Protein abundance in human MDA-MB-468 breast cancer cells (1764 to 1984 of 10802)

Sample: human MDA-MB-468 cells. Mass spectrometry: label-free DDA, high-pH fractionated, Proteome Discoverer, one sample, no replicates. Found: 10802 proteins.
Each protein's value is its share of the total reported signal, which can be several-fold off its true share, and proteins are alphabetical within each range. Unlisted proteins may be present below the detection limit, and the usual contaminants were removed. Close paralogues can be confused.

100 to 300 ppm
Gene	Accession	Protein name
ABHD14B	Q96IU4	Putative protein-lysine deacylase ABHD14B
CLTA	P09496	Clathrin light chain A
ELMOD2	Q8IZ81	ELMO domain-containing protein 2
HELLS	Q9NRZ9	Lymphoid-specific helicase
INPP5J	Q15735	Phosphatidylinositol 4,5-bisphosphate 5-phosphatase A
MRPL39	Q9NYK5	Large ribosomal subunit protein mL39
NDUFA4	O00483	Cytochrome c oxidase subunit NDUFA4
RFC2	P35250	Replication factor C subunit 2
UROD	P06132	Uroporphyrinogen decarboxylase

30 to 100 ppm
Gene name	Accession	Description
ACTR1A	P61163	Alpha-centractin
AGK	Q53H12	Acylglycerol kinase, mitochondrial
AGR2	O95994	Anterior gradient protein 2 homolog
ANAPC1	Q9H1A4	Anaphase-promoting complex subunit 1
ANKS1A	Q92625	Ankyrin repeat and SAM domain-containing protein 1A
APIP	Q96GX9	Methylthioribulose-1-phosphate dehydratase
APP	P05067	Amyloid-beta precursor protein
ARF5	P84085	ADP-ribosylation factor 5
ARFGEF2	Q9Y6D5	Brefeldin A-inhibited guanine nucleotide-exchange protein 2
ARHGAP29	Q52LW3	Rho GTPase-activating protein 29
ARL3	P36405	ADP-ribosylation factor-like protein 3
ASPH	Q12797	Aspartyl/asparaginyl beta-hydroxylase
ATG3	Q9NT62	Ubiquitin-like-conjugating enzyme ATG3
ATP5F1D	P30049	ATP synthase F(1) complex subunit delta, mitochondrial
ATP5PF	P18859	ATP synthase peripheral stalk subunit F6, mitochondrial
ATP6V1B2	P21281	V-type proton ATPase subunit B, brain isoform
BCAR1	P56945	Breast cancer anti-estrogen resistance protein 1
BCAS2	O75934	Pre-mRNA-splicing factor SPF27
BTAF1	O14981	TATA-binding protein-associated factor 172
BYSL	Q13895	Bystin
CARS2	Q9HA77	Probable cysteine--tRNA ligase, mitochondrial
CASP1	P29466	Caspase-1
CASP8	Q14790	Caspase-8
CBL	P22681	E3 ubiquitin-protein ligase CBL
CCZ1B	P86790	Vacuolar fusion protein CCZ1 homolog B
CD46	P15529	Membrane cofactor protein
CEP170B	Q9Y4F5	Centrosomal protein of 170 kDa protein B
CFDP1	Q9UEE9	Craniofacial development protein 1
CGN	Q9P2M7	Cingulin
CHMP2A	O43633	Charged multivesicular body protein 2a
CHMP4A	Q9BY43	Charged multivesicular body protein 4a
COX6A1	P12074	Cytochrome c oxidase subunit 6A1, mitochondrial
CPOX	P36551	Oxygen-dependent coproporphyrinogen-III oxidase, mitochondrial
CPSF3	Q9UKF6	Cleavage and polyadenylation specificity factor subunit 3
CSK	P41240	Tyrosine-protein kinase CSK
CSTF3	Q12996	Cleavage stimulation factor subunit 3
CTR9	Q6PD62	RNA polymerase-associated protein CTR9 homolog
CYC1	P08574	Cytochrome c1, heme protein, mitochondrial
DAD1	P61803	Dolichyl-diphosphooligosaccharide--protein glycosyltransferase subunit DAD1
DDX56	Q9NY93	Probable ATP-dependent RNA helicase DDX56
DHRS3	O75911	Short-chain dehydrogenase/reductase 3
DHX16	O60231	Pre-mRNA-splicing factor ATP-dependent RNA helicase DHX16
DIP2B	Q9P265	Disco-interacting protein 2 homolog B
DNAJC8	O75937	DnaJ homolog subfamily C member 8
DOCK7	Q96N67	Dedicator of cytokinesis protein 7
DPM1	O60762	Dolichol-phosphate mannosyltransferase subunit 1
DRG2	P55039	Developmentally-regulated GTP-binding protein 2
DSG2	Q14126	Desmoglein-2
DUSP23	Q9BVJ7	Dual specificity protein phosphatase 23
DYNLL2	Q96FJ2	Dynein light chain 2, cytoplasmic
ECHDC1	Q9NTX5	Ethylmalonyl-CoA decarboxylase
ELAPOR1	Q6UXG2	Endosome/lysosome-associated apoptosis and autophagy regulator 1
EP400	Q96L91	E1A-binding protein p400
FAM114A1	Q8IWE2	Protein NOXP20
FAM98A	Q8NCA5	Protein FAM98A
FHOD1	Q9Y613	FH1/FH2 domain-containing protein 1
FN3KRP	Q9HA64	Ketosamine-3-kinase
FTO	Q9C0B1	Alpha-ketoglutarate-dependent dioxygenase FTO
GADD45GIP1	Q8TAE8	Large ribosomal subunit protein mL64
GALNT2	Q10471	Polypeptide N-acetylgalactosaminyltransferase 2
GAN	Q9H2C0	Gigaxonin
GBP1	P32455	Guanylate-binding protein 1
GFUS	Q13630	GDP-L-fucose synthase
GMPPB	Q9Y5P6	Mannose-1-phosphate guanylyltransferase catalytic subunit beta
GOLM1	Q8NBJ4	Golgi membrane protein 1
GPKOW	Q92917	G-patch domain and KOW motifs-containing protein
GRHL2	Q6ISB3	Grainyhead-like protein 2 homolog
GTF2F2	P13984	General transcription factor IIF subunit 2
GYG1	P46976	Glycogenin-1
GYS1	P13807	Glycogen [starch] synthase, muscle
HEATR3	Q7Z4Q2	HEAT repeat-containing protein 3
HLTF	Q14527	Helicase-like transcription factor
HTATIP2	Q9BUP3	Protein HTATIP2
HTT	P42858	Huntingtin
IDI1	Q13907	Isopentenyl-diphosphate Delta-isomerase 1
IGBP1	P78318	Immunoglobulin-binding protein 1
ILKAP	Q9H0C8	Integrin-linked kinase-associated serine/threonine phosphatase 2C
IMPA2	O14732	Inositol monophosphatase 2
IMPDH1	P20839	Inosine-5'-monophosphate dehydrogenase 1
INTS1	Q8N201	Integrator complex subunit 1
IQGAP3	Q86VI3	Ras GTPase-activating-like protein IQGAP3
IRGQ	Q8WZA9	Immunity-related GTPase family Q protein
ISOC1	Q96CN7	Isochorismatase domain-containing protein 1
KDM3B	Q7LBC6	Lysine-specific demethylase 3B
KIF20A	O95235	Kinesin-like protein KIF20A
KIF2A	O00139	Kinesin-like protein KIF2A
LLGL2	Q6P1M3	LLGL scribble cell polarity complex component 2
LSG1	Q9H089	Large subunit GTPase 1 homolog
LSM4	Q9Y4Z0	U6 snRNA-associated Sm-like protein LSm4
LYPLA1	O75608	Acyl-protein thioesterase 1
M6PR	P20645	Cation-dependent mannose-6-phosphate receptor
MACROD1	Q9BQ69	ADP-ribose glycohydrolase MACROD1
MAGI3	Q5TCQ9	Membrane-associated guanylate kinase, WW and PDZ domain-containing protein 3
MEAK7	Q6P9B6	MTOR-associated protein MEAK7
MICALL1	Q8N3F8	MICAL-like protein 1
MPST	P25325	3-mercaptopyruvate sulfurtransferase
MPZL1	O95297	Myelin protein zero-like protein 1
MRPL11	Q9Y3B7	Large ribosomal subunit protein uL11m
MRPL3	P09001	Large ribosomal subunit protein uL3m
MRPL37	Q9BZE1	Large ribosomal subunit protein mL37
MRPL4	Q9BYD3	Large ribosomal subunit protein uL4m
MRPS34	P82930	Small ribosomal subunit protein mS34
MRPS9	P82933	Small ribosomal subunit protein uS9m
MTCL1	Q9Y4B5	Microtubule cross-linking factor 1
MTHFD1L	Q6UB35	Monofunctional C1-tetrahydrofolate synthase, mitochondrial
MYDGF	Q969H8	Myeloid-derived growth factor
NACC1	Q96RE7	Nucleus accumbens-associated protein 1
NBAS	A2RRP1	NBAS subunit of NRZ tethering complex
NDRG3	Q9UGV2	Protein NDRG3
NDUFB10	O96000	NADH dehydrogenase [ubiquinone] 1 beta subcomplex subunit 10
NEMF	O60524	Ribosome quality control complex subunit NEMF
NHSL3	Q9P206	NHS-like protein 3
NIF3L1	Q9GZT8	NIF3-like protein 1
NIFK	Q9BYG3	MKI67 FHA domain-interacting nucleolar phosphoprotein
NOC2L	Q9Y3T9	Nucleolar complex protein 2 homolog
NSD1	Q96L73	Histone-lysine N-methyltransferase, H3 lysine-36 specific
NUFIP2	Q7Z417	FMR1-interacting protein NUFIP2
NUP43	Q8NFH3	Nucleoporin Nup43
NUP88	Q99567	Nuclear pore complex protein Nup88
OCIAD2	Q56VL3	OCIA domain-containing protein 2
OGFOD1	Q8N543	Prolyl 3-hydroxylase OGFOD1
PATL1	Q86TB9	Protein PAT1 homolog 1
PCNT	O95613	Pericentrin
PDCD5	O14737	Programmed cell death protein 5
PDE12	Q6L8Q7	2',5'-phosphodiesterase 12
PHF5A	Q7RTV0	PHD finger-like domain-containing protein 5A
PHIP	Q8WWQ0	PH-interacting protein
PI4K2A	Q9BTU6	Phosphatidylinositol 4-kinase type 2-alpha
PIP4K2C	Q8TBX8	Phosphatidylinositol 5-phosphate 4-kinase type-2 gamma
PML	P29590	Protein PML
POGZ	Q7Z3K3	Pogo transposable element with ZNF domain
POLD2	P49005	DNA polymerase delta subunit 2
POLG	P54098	DNA polymerase subunit gamma-1
PPP2R1B	P30154	Serine/threonine-protein phosphatase 2A 65 kDa regulatory subunit A beta isoform
PPP3CA	Q08209	Protein phosphatase 3 catalytic subunit alpha
PREB	Q9HCU5	Guanine nucleotide-exchange factor SEC12
PRKAR2A	P13861	cAMP-dependent protein kinase type II-alpha regulatory subunit
PRKCI	P41743	Protein kinase C iota type
PTPRK	Q15262	Receptor-type tyrosine-protein phosphatase kappa
PUS7	Q96PZ0	Pseudouridylate synthase 7 homolog
RAD23A	P54725	UV excision repair protein RAD23 homolog A
RALA	P11233	Ras-related protein Ral-A
RANBP3	Q9H6Z4	Ran-binding protein 3
RANBP9	Q96S59	Ran-binding protein 9
RBBP6	Q7Z6E9	E3 ubiquitin-protein ligase RBBP6
RBM15	Q96T37	RNA-binding protein 15
RBM17	Q96I25	Splicing factor 45
RBM4	Q9BWF3	RNA-binding protein 4
REXO4	Q9GZR2	RNA exonuclease 4
RFC5	P40937	Replication factor C subunit 5
RIC8A	Q9NPQ8	Chaperone Ric-8A
RLF	Q13129	Zinc finger protein Rlf
RNF114	Q9Y508	E3 ubiquitin-protein ligase RNF114
RPAP1	Q9BWH6	RNA polymerase II-associated protein 1
RRP1	P56182	Ribosomal RNA processing protein 1 homolog A
RTCA	O00442	RNA 3'-terminal phosphate cyclase
SAR1B	Q9Y6B6	Small COPII coat GTPase SAR1B
SARG	Q9BW04	Specifically androgen-regulated gene protein
SCPEP1	Q9HB40	Retinoid-inducible serine carboxypeptidase
SCRIB	Q14160	Protein scribble homolog
SEC23A	Q15436	Protein transport protein Sec23A
SEPHS1	P49903	Selenide, water dikinase 1
SIPA1L3	O60292	Signal-induced proliferation-associated 1-like protein 3
SKIC8	Q9GZS3	Superkiller complex protein 8
SLC25A1	P53007	Tricarboxylate transport protein, mitochondrial
SLTM	Q9NWH9	SAFB-like transcription modulator
SMARCC2	Q8TAQ2	SWI/SNF complex subunit SMARCC2
SMS	P52788	Spermine synthase
SNRPB2	P08579	U2 small nuclear ribonucleoprotein B''
SNRPD1	P62314	Small nuclear ribonucleoprotein Sm D1
SNX4	O95219	Sorting nexin-4
SNX6	Q9UNH7	Sorting nexin-6
SPAG9	O60271	C-Jun-amino-terminal kinase-interacting protein 4
SPTLC1	O15269	Serine palmitoyltransferase 1
SRBD1	Q8N5C6	S1 RNA-binding domain-containing protein 1
SRM	P19623	Spermidine synthase
SRPK1	Q96SB4	SRSF protein kinase 1
SRSF5	Q13243	Serine/arginine-rich splicing factor 5
STK38	Q15208	Serine/threonine-protein kinase 38
STT3B	Q8TCJ2	Dolichyl-diphosphooligosaccharide--protein glycosyltransferase subunit STT3B
STXBP2	Q15833	Syntaxin-binding protein 2
SUMO2	P61956	Small ubiquitin-related modifier 2
SYNGR2	O43760	Synaptogyrin-2
TBCE	Q15813	Tubulin-specific chaperone E
TBK1	Q9UHD2	Serine/threonine-protein kinase TBK1
TBL2	Q9Y4P3	Transducin beta-like protein 2
TCEA3	O75764	Transcription elongation factor A protein 3
TCF20	Q9UGU0	Transcription factor 20
THOC1	Q96FV9	THO complex subunit 1
THOC3	Q96J01	THO complex subunit 3
TMEM214	Q6NUQ4	Transmembrane protein 214
TMSB4X	P62328	Thymosin beta-4
TOMM34	Q15785	Mitochondrial import receptor subunit TOM34
TOR1AIP2	Q8NFQ8	Torsin-1A-interacting protein 2
TRAPPC3	O43617	Trafficking protein particle complex subunit 3
TRIOBP	Q9H2D6	TRIO and F-actin-binding protein
TSFM	P43897	Elongation factor Ts, mitochondrial
TTC17	Q96AE7	Tetratricopeptide repeat protein 17
TUBGCP2	Q9BSJ2	Gamma-tubulin complex component 2
UBE2V2	Q15819	Ubiquitin-conjugating enzyme E2 variant 2
UFD1	Q92890	Ubiquitin recognition factor in ER-associated degradation protein 1
UPF2	Q9HAU5	Regulator of nonsense transcripts 2
URB1	O60287	Nucleolar pre-ribosomal-associated protein 1
URB2	Q14146	Unhealthy ribosome biogenesis protein 2 homolog
UTP14A	Q9BVJ6	U3 small nucleolar RNA-associated protein 14 homolog A
UTP18	Q9Y5J1	U3 small nucleolar RNA-associated protein 18 homolog
WDR33	Q9C0J8	pre-mRNA 3' end processing protein WDR33
WDR36	Q8NI36	WD repeat-containing protein 36
WDR5	P61964	WD repeat-containing protein 5
WDR6	Q9NNW5	tRNA (34-2'-O)-methyltransferase regulator WDR6
ZMYM3	Q14202	Zinc finger MYM-type protein 3
ZNRD2	O60232	Protein ZNRD2